**PC O-35:8**

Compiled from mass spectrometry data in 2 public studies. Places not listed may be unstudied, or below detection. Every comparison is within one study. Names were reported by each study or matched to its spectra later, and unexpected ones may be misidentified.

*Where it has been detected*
* HCT116 spheroids (Homo sapiens) | 1 study
* HT-29 spheroids (Homo sapiens) | 1 study
* lung (Mus musculus) | 1 study